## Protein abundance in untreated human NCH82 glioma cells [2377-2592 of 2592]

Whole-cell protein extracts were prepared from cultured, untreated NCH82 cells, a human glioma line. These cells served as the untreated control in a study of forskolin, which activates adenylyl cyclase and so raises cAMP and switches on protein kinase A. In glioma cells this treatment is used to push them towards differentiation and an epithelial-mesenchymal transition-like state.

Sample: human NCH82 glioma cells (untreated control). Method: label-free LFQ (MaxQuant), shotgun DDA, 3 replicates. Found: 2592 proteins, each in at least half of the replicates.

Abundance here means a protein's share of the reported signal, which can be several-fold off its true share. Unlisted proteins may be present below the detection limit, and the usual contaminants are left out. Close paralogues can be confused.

| Rank | Gene name | Protein | Share (ppm) | Seen in |
| --- | --- | --- | --- | --- |
| 2377 | EIF3E | Eukaryotic translation initiation factor 3 subunit E | 9.5 | 2/3 |
| 2378 | DHX38 | Pre-mRNA-splicing factor ATP-dependent RNA helicase PRP16 | 9.5 | 3/3 |
| 2379 | NCKIPSD | NCK-interacting protein with SH3 domain | 9.5 | 3/3 |
| 2380 | ATL2 | Atlastin-2 | 9.5 | 3/3 |
| 2381 | GABPA | GA-binding protein alpha chain | 9.4 | 3/3 |
| 2382 | NHLRC2 | NHL repeat-containing protein 2 | 9.4 | 3/3 |
| 2383 | ENG | Endoglin | 9.4 | 2/3 |
| 2384 | CYP51A1 | Lanosterol 14-alpha demethylase | 9.4 | 3/3 |
| 2385 | DPH1 | 2-(3-amino-3-carboxypropyl)histidine synthase subunit 1 | 9.3 | 3/3 |
| 2386 | IPO11 | Importin-11 | 9.3 | 3/3 |
| 2387 | DCAF7 | DDB1- and CUL4-associated factor 7 | 9.3 | 2/3 |
| 2388 | ANAPC4 | Anaphase-promoting complex subunit 4 | 9.3 | 3/3 |
| 2389 | CASK | Peripheral plasma membrane protein CASK | 9.3 | 3/3 |
| 2390 | HAGH | Hydroxyacylglutathione hydrolase, mitochondrial | 9.2 | 3/3 |
| 2391 | AHCTF1 | Protein ELYS | 9.2 | 2/3 |
| 2392 | MVK | Mevalonate kinase | 9.2 | 3/3 |
| 2393 | RTF2 | Replication termination factor 2 | 9.2 | 3/3 |
| 2394 | RXRB/RXRG | Retinoic acid receptor RXR-beta | 9.2 | 3/3 |
| 2395 | SHPK | Sedoheptulokinase | 9.2 | 3/3 |
| 2396 | SFXN3 | Sideroflexin-3 | 9.2 | 2/3 |
| 2397 | AGAP3 | Arf-GAP with GTPase, ANK repeat and PH domain-containing protein 3 | 9.1 | 3/3 |
| 2398 | TIMMDC1 | Complex I assembly factor TIMMDC1, mitochondrial | 9.1 | 3/3 |
| 2399 | TRRAP | Transformation/transcription domain-associated protein | 9 | 3/3 |
| 2400 | RBPJ | Recombining binding protein suppressor of hairless | 9 | 3/3 |
| 2401 | RAP1A | Ras-related protein Rap-1A | 9 | 2/3 |
| 2402 | DDX27 | Probable ATP-dependent RNA helicase DDX27 | 9 | 3/3 |
| 2403 | AUP1 | Lipid droplet-regulating VLDL assembly factor AUP1 | 9 | 2/3 |
| 2404 | SSU72 | RNA polymerase II subunit A C-terminal domain phosphatase SSU72 | 9 | 2/3 |
| 2405 | ARMCX2 | Armadillo repeat-containing X-linked protein 2 | 8.9 | 3/3 |
| 2406 | MTFR1L | Mitochondrial fission regulator 1-like | 8.9 | 3/3 |
| 2407 | MCAM | Cell surface glycoprotein MUC18 | 8.9 | 3/3 |
| 2408 | NELFE | Negative elongation factor E | 8.9 | 3/3 |
| 2409 | NEK9 | Serine/threonine-protein kinase Nek9 | 8.8 | 3/3 |
| 2410 | ISOC1 | Isochorismatase domain-containing protein 1 | 8.8 | 3/3 |
| 2411 | NDUFA11 | NADH dehydrogenase [ubiquinone] 1 alpha subcomplex subunit 11 | 8.8 | 2/3 |
| 2412 | AGFG1 | Arf-GAP domain and FG repeat-containing protein 1 | 8.7 | 2/3 |
| 2413 | ZW10 | Centromere/kinetochore protein zw10 homolog | 8.7 | 2/3 |
| 2414 | RABGEF1 | Rab5 GDP/GTP exchange factor | 8.7 | 3/3 |
| 2415 | APIP | Methylthioribulose-1-phosphate dehydratase | 8.6 | 2/3 |
| 2416 | GET4 | Golgi to ER traffic protein 4 homolog | 8.6 | 2/3 |
| 2417 | CLPTM1 | Putative lipid scramblase CLPTM1 | 8.6 | 2/3 |
| 2418 | LAMTOR5 | Ragulator complex protein LAMTOR5 | 8.6 | 3/3 |
| 2419 | PBXIP1 | Pre-B-cell leukemia transcription factor-interacting protein 1 | 8.6 | 2/3 |
| 2420 | NDUFA8 | NADH dehydrogenase [ubiquinone] 1 alpha subcomplex subunit 8 | 8.6 | 3/3 |
| 2421 | NAA40 | N-alpha-acetyltransferase 40 | 8.5 | 3/3 |
| 2422 | RNASEH2B | Ribonuclease H2 subunit B | 8.5 | 2/3 |
| 2423 | VPS26C | Vacuolar protein sorting-associated protein 26C | 8.4 | 3/3 |
| 2424 | ISCU | Iron-sulfur cluster assembly enzyme ISCU | 8.4 | 2/3 |
| 2425 | INTS13 | Integrator complex subunit 13 | 8.4 | 3/3 |
| 2426 | PPP1R12A | Protein phosphatase 1 regulatory subunit 12A | 8.4 | 3/3 |
| 2427 | CDC16 | Cell division cycle protein 16 homolog | 8.4 | 3/3 |
| 2428 | SLC25A20 | Mitochondrial carnitine/acylcarnitine carrier protein | 8.3 | 3/3 |
| 2429 | QKI | KH domain-containing RNA-binding protein QKI | 8.3 | 3/3 |
| 2430 | PIP4K2C | Phosphatidylinositol 5-phosphate 4-kinase type-2 gamma | 8.3 | 2/3 |
| 2431 | MED15 | Mediator of RNA polymerase II transcription subunit 15 | 8.3 | 3/3 |
| 2432 | NME7 | Nucleoside diphosphate kinase homolog 7 | 8.2 | 3/3 |
| 2433 | TUBGCP2 | Gamma-tubulin complex component 2 | 8.2 | 3/3 |
| 2434 | CDC27 | Cell division cycle protein 27 homolog | 8.2 | 2/3 |
| 2435 | SLC1A4 | Neutral amino acid transporter A | 8.2 | 3/3 |
| 2436 | RAI14 | Ankycorbin | 8 | 3/3 |
| 2437 | ROCK2 | Rho-associated protein kinase 2 | 8 | 2/3 |
| 2438 | AURKA/AURKB/AURKC | Aurora kinase A | 8 | 3/3 |
| 2439 | CNOT7 | CCR4-NOT transcription complex subunit 7 | 8 | 3/3 |
| 2440 | CASP1 | Caspase-1 | 8 | 3/3 |
| 2441 | FUCA2 | Plasma alpha-L-fucosidase | 7.9 | 3/3 |
| 2442 | SCFD2 | Sec1 family domain-containing protein 2 | 7.9 | 3/3 |
| 2443 | MGAT1 | Alpha-1,3-mannosyl-glycoprotein 2-beta-N-acetylglucosaminyltransferase | 7.9 | 3/3 |
| 2444 | CHID1 | Chitinase domain-containing protein 1 | 7.9 | 2/3 |
| 2445 | DPP7 | Dipeptidyl peptidase 2 | 7.9 | 3/3 |
| 2446 | CDC42EP3 | Cdc42 effector protein 3 | 7.9 | 3/3 |
| 2447 | TMEM87A | Transmembrane protein 87A | 7.9 | 2/3 |
| 2448 | RMDN3 | Regulator of microtubule dynamics protein 3 | 7.9 | 2/3 |
| 2449 | POGLUT2 | Protein O-glucosyltransferase 2 | 7.8 | 2/3 |
| 2450 | TOP1 | DNA topoisomerase 1 | 7.8 | 2/3 |
| 2451 | LRRC41 | Leucine-rich repeat-containing protein 41 | 7.8 | 2/3 |
| 2452 | STK4 | Serine/threonine-protein kinase 4 | 7.8 | 3/3 |
| 2453 | AK3 | GTP:AMP phosphotransferase AK3, mitochondrial | 7.7 | 3/3 |
| 2454 | EOGT | EGF domain-specific O-linked N-acetylglucosamine transferase | 7.7 | 2/3 |
| 2455 | SLC4A1AP | Kanadaptin | 7.7 | 2/3 |
| 2456 | ATG4B | Cysteine protease ATG4B | 7.7 | 3/3 |
| 2457 | ABHD5 | 1-acylglycerol-3-phosphate O-acyltransferase ABHD5 | 7.7 | 3/3 |
| 2458 | MRRF | Ribosome-recycling factor, mitochondrial | 7.7 | 3/3 |
| 2459 | PIP4K2B | Phosphatidylinositol 5-phosphate 4-kinase type-2 beta | 7.7 | 3/3 |
| 2460 | MRPL4 | Large ribosomal subunit protein uL4m | 7.6 | 3/3 |
| 2461 | FMR1 | Fragile X messenger ribonucleoprotein 1 | 7.6 | 3/3 |
| 2462 | SERPINB8 | Serpin B8 | 7.6 | 3/3 |
| 2463 | EIF3A | Eukaryotic translation initiation factor 3 subunit A | 7.6 | 3/3 |
| 2464 | MFF | Mitochondrial fission factor | 7.6 | 2/3 |
| 2465 | PRORP | Mitochondrial ribonuclease P catalytic subunit | 7.5 | 3/3 |
| 2466 | REEP5 | Receptor expression-enhancing protein 5 | 7.5 | 3/3 |
| 2467 | RBM15B | Putative RNA-binding protein 15B | 7.5 | 2/3 |
| 2468 | PRMT3 | Protein arginine N-methyltransferase 3 | 7.5 | 3/3 |
| 2469 | SRPK1 | SRSF protein kinase 1 | 7.4 | 3/3 |
| 2470 | AAK1 | AP2-associated protein kinase 1 | 7.4 | 2/3 |
| 2471 | DDX31 | ATP-dependent DNA helicase DDX31 | 7.4 | 3/3 |
| 2472 | STX18 | Syntaxin-18 | 7.4 | 3/3 |
| 2473 | KPNA3 | Importin subunit alpha-4 | 7.3 | 2/3 |
| 2474 | ALG1 | Chitobiosyldiphosphodolichol beta-mannosyltransferase | 7.3 | 3/3 |
| 2475 | ATP6V0A1 | V-type proton ATPase 116 kDa subunit a 1 | 7.2 | 3/3 |
| 2476 | NDUFB10 | NADH dehydrogenase [ubiquinone] 1 beta subcomplex subunit 10 | 7.2 | 3/3 |
| 2477 | RBM17 | Splicing factor 45 | 7.2 | 2/3 |
| 2478 | TSC22D4 | TSC22 domain family protein 4 | 7.2 | 2/3 |
| 2479 | SLC4A7 | Sodium bicarbonate cotransporter 3 | 7.1 | 3/3 |
| 2480 | NUB1 | NEDD8 ultimate buster 1 | 7.1 | 2/3 |
| 2481 | PRIM1 | DNA primase small subunit | 7.1 | 2/3 |
| 2482 | TPR | Nucleoprotein TPR | 7 | 3/3 |
| 2483 | HDHD2 | Haloacid dehalogenase-like hydrolase domain-containing protein 2 | 7 | 3/3 |
| 2484 | BSDC1 | BSD domain-containing protein 1 | 7 | 2/3 |
| 2485 | USP47 | Ubiquitin carboxyl-terminal hydrolase 47 | 7 | 3/3 |
| 2486 | RAB12 | Ras-related protein Rab-12 | 6.9 | 3/3 |
| 2487 | CLPP | ATP-dependent Clp protease proteolytic subunit, mitochondrial | 6.9 | 3/3 |
| 2488 | PYCR2 | Pyrroline-5-carboxylate reductase 2 | 6.9 | 2/3 |
| 2489 | TSPY1/TSPY10/TSPY3/… | Testis-specific Y-encoded protein 1 | 6.8 | 2/3 |
| 2490 | TJP2 | Tight junction protein 2 | 6.7 | 3/3 |
| 2491 | PGLS | 6-phosphogluconolactonase | 6.7 | 2/3 |
| 2492 | KIAA1217 | Sickle tail protein homolog | 6.7 | 2/3 |
| 2493 | FSD1 | Fibronectin type III and SPRY domain-containing protein 1 | 6.7 | 2/3 |
| 2494 | TOP2A | DNA topoisomerase 2-alpha | 6.7 | 2/3 |
| 2495 | ZFAND2B | AN1-type zinc finger protein 2B | 6.6 | 3/3 |
| 2496 | SYVN1 | E3 ubiquitin-protein ligase synoviolin | 6.6 | 2/3 |
| 2497 | GOLT1B | Vesicle transport protein GOT1B | 6.6 | 3/3 |
| 2498 | LANCL1 | Glutathione S-transferase LANCL1 | 6.5 | 2/3 |
| 2499 | MINPP1 | Multiple inositol polyphosphate phosphatase 1 | 6.5 | 3/3 |
| 2500 | UBE2J1 | Ubiquitin-conjugating enzyme E2 J1 | 6.5 | 3/3 |
| 2501 | PPP6R3 | Serine/threonine-protein phosphatase 6 regulatory subunit 3 | 6.5 | 2/3 |
| 2502 | PLAU | Urokinase-type plasminogen activator | 6.4 | 3/3 |
| 2503 | CROT | Peroxisomal carnitine O-octanoyltransferase | 6.3 | 2/3 |
| 2504 | EIF3C/EIF3CL | Eukaryotic translation initiation factor 3 subunit C | 6.3 | 2/3 |
| 2505 | ADGRE5 | Adhesion G protein-coupled receptor E5 | 6.3 | 3/3 |
| 2506 | ZC3H7A | Zinc finger CCCH domain-containing protein 7A | 6.3 | 3/3 |
| 2507 | FAHD1 | Oxaloacetate tautomerase FAHD1, mitochondrial | 6.2 | 2/3 |
| 2508 | RBM12B | RNA-binding protein 12B | 6.1 | 3/3 |
| 2509 | LONP2 | Lon protease homolog 2, peroxisomal | 6 | 3/3 |
| 2510 | BABAM2 | BRISC and BRCA1-A complex member 2 | 6 | 3/3 |
| 2511 | IPO8 | Importin-8 | 6 | 3/3 |
| 2512 | WRAP53 | Telomerase Cajal body protein 1 | 6 | 3/3 |
| 2513 | GATAD2A | Transcriptional repressor p66-alpha | 6 | 2/3 |
| 2514 | ZC3H7B | Zinc finger CCCH domain-containing protein 7B | 6 | 3/3 |
| 2515 | TBC1D10A | TBC1 domain family member 10A | 5.9 | 3/3 |
| 2516 | YARS2 | Tyrosine--tRNA ligase, mitochondrial | 5.9 | 3/3 |
| 2517 | TUBGCP3 | Gamma-tubulin complex component 3 | 5.9 | 2/3 |
| 2518 | PNKP | Bifunctional polynucleotide phosphatase/kinase | 5.9 | 2/3 |
| 2519 | RCOR1/RCOR3 | REST corepressor 1 | 5.8 | 2/3 |
| 2520 | CPT1A | Carnitine O-palmitoyltransferase 1, liver isoform | 5.8 | 2/3 |
| 2521 | ARIH2 | E3 ubiquitin-protein ligase ARIH2 | 5.8 | 2/3 |
| 2522 | RBBP9 | Serine hydrolase RBBP9 | 5.8 | 2/3 |
| 2523 | PALM2AKAP2 | PALM2-AKAP2 fusion protein | 5.8 | 2/3 |
| 2524 | CARHSP1 | Calcium-regulated heat-stable protein 1 | 5.8 | 2/3 |
| 2525 | RPTOR | Regulatory-associated protein of mTOR | 5.7 | 2/3 |
| 2526 | GNA11 | Guanine nucleotide-binding protein subunit alpha-11 | 5.7 | 2/3 |
| 2527 | RAB9A | Ras-related protein Rab-9A | 5.7 | 2/3 |
| 2528 | RAD21/RAD21L1 | Double-strand-break repair protein rad21 homolog | 5.6 | 3/3 |
| 2529 | GALNT1 | Polypeptide N-acetylgalactosaminyltransferase 1 | 5.6 | 2/3 |
| 2530 | NELFB | Negative elongation factor B | 5.6 | 2/3 |
| 2531 | MARK2 | Serine/threonine-protein kinase MARK2 | 5.6 | 2/3 |
| 2532 | TRAPPC4 | Trafficking protein particle complex subunit 4 | 5.5 | 2/3 |
| 2533 | ERI3 | ERI1 exoribonuclease 3 | 5.4 | 3/3 |
| 2534 | SLC33A1 | Acetyl-coenzyme A transporter 1 | 5.4 | 2/3 |
| 2535 | ARHGEF6 | Rho guanine nucleotide exchange factor 6 | 5.3 | 3/3 |
| 2536 | OSBPL3 | Oxysterol-binding protein-related protein 3 | 5.3 | 3/3 |
| 2537 | WDR11 | WD repeat-containing protein 11 | 5.3 | 2/3 |
| 2538 | PACS1 | Phosphofurin acidic cluster sorting protein 1 | 5.3 | 3/3 |
| 2539 | ANKHD1 | Ankyrin repeat and KH domain-containing protein 1 | 5.2 | 3/3 |
| 2540 | RPS6KA1 | Ribosomal protein S6 kinase alpha-1 | 5.2 | 2/3 |
| 2541 | ACOX3 | Peroxisomal acyl-coenzyme A oxidase 3 | 5.2 | 3/3 |
| 2542 | MRPL49 | Large ribosomal subunit protein mL49 | 5.2 | 3/3 |
| 2543 | COASY | Bifunctional coenzyme A synthase | 5.1 | 3/3 |
| 2544 | LSM2 | U6 snRNA-associated Sm-like protein LSm2 | 5.1 | 3/3 |
| 2545 | L2HGDH | L-2-hydroxyglutarate dehydrogenase, mitochondrial | 5.1 | 3/3 |
| 2546 | PBRM1 | Protein polybromo-1 | 5 | 2/3 |
| 2547 | SCRIB | Protein scribble homolog | 5 | 3/3 |
| 2548 | KIF4A/KIF4B | Chromosome-associated kinesin KIF4A | 5 | 2/3 |
| 2549 | ANKRD13A | Ankyrin repeat domain-containing protein 13A | 4.9 | 3/3 |
| 2550 | MOCS2 | Molybdopterin synthase catalytic subunit | 4.9 | 2/3 |
| 2551 | IPO13 | Importin-13 | 4.9 | 3/3 |
| 2552 | LTN1 | E3 ubiquitin-protein ligase listerin | 4.8 | 2/3 |
| 2553 | ENPP1 | Ectonucleotide pyrophosphatase/phosphodiesterase family member 1 | 4.8 | 2/3 |
| 2554 | STAG1 | Cohesin subunit SA-1 | 4.8 | 2/3 |
| 2555 | YRDC | Threonylcarbamoyl-AMP synthase | 4.8 | 3/3 |
| 2556 | POLR2I | DNA-directed RNA polymerase II subunit RPB9 | 4.7 | 2/3 |
| 2557 | SMC3 | Structural maintenance of chromosomes protein 3 | 4.6 | 3/3 |
| 2558 | NMRAL1 | NmrA-like family domain-containing protein 1 | 4.4 | 2/3 |
| 2559 | PDPR | Pyruvate dehydrogenase phosphatase regulatory subunit, mitochondrial | 4.4 | 2/3 |
| 2560 | FIS1 | Mitochondrial fission 1 protein | 4.4 | 2/3 |
| 2561 | INTS6 | Integrator complex subunit 6 | 4.3 | 2/3 |
| 2562 | DDRGK1 | DDRGK domain-containing protein 1 | 4.3 | 2/3 |
| 2563 | CD109 | CD109 antigen | 4.3 | 2/3 |
| 2564 | SACS | Sacsin | 4.2 | 3/3 |
| 2565 | ITPRIP | Inositol 1,4,5-trisphosphate receptor-interacting protein | 4.2 | 2/3 |
| 2566 | PPP6R2 | Serine/threonine-protein phosphatase 6 regulatory subunit 2 | 4.1 | 2/3 |
| 2567 | HS1BP3 | HCLS1-binding protein 3 | 4 | 3/3 |
| 2568 | CDK4 | Cyclin-dependent kinase 4 | 4 | 2/3 |
| 2569 | CDIPT | CDP-diacylglycerol--inositol 3-phosphatidyltransferase | 3.9 | 2/3 |
| 2570 | ITGA2 | Integrin alpha-2 | 3.9 | 2/3 |
| 2571 | USP4 | Ubiquitin carboxyl-terminal hydrolase 4 | 3.9 | 2/3 |
| 2572 | KCTD9 | BTB/POZ domain-containing protein KCTD9 | 3.8 | 3/3 |
| 2573 | CAB39 | Calcium-binding protein 39 | 3.8 | 3/3 |
| 2574 | RIF1 | Telomere-associated protein RIF1 | 3.7 | 3/3 |
| 2575 | RPA3 | Replication protein A 14 kDa subunit | 3.7 | 2/3 |
| 2576 | MT-ND1 | NADH-ubiquinone oxidoreductase chain 1 | 3.5 | 2/3 |
| 2577 | USP13 | Ubiquitin carboxyl-terminal hydrolase 13 | 3.4 | 2/3 |
| 2578 | MKLN1 | Muskelin | 3.4 | 2/3 |
| 2579 | AKT2 | RAC-beta serine/threonine-protein kinase | 3.4 | 2/3 |
| 2580 | RNF213 | E3 ubiquitin-protein ligase RNF213 | 3.3 | 2/3 |
| 2581 | EML3 | Echinoderm microtubule-associated protein-like 3 | 3.3 | 2/3 |
| 2582 | TKFC | Triokinase/FMN cyclase | 3.2 | 2/3 |
| 2583 | CALD1 | Caldesmon | 3.1 | 3/3 |
| 2584 | PLPP3 | Phospholipid phosphatase 3 | 3 | 2/3 |
| 2585 | SDSL | Serine dehydratase-like | 3 | 2/3 |
| 2586 | RAP1GDS1 | Rap1 GTPase-GDP dissociation stimulator 1 | 2.8 | 2/3 |
| 2587 | COG2 | Conserved oligomeric Golgi complex subunit 2 | 2.8 | 2/3 |
| 2588 | SPTLC3 | Serine palmitoyltransferase 3 | 2.7 | 2/3 |
| 2589 | PTCD1 | Pentatricopeptide repeat-containing protein 1, mitochondrial | 2.5 | 2/3 |
| 2590 | RABGGTA | Geranylgeranyl transferase type-2 subunit alpha | 2.2 | 2/3 |
| 2591 | ANKZF1 | tRNA endonuclease ANKZF1 | 2.1 | 2/3 |
| 2592 | SIRT3 | NAD-dependent protein deacetylase sirtuin-3, mitochondrial | 1.7 | 2/3 |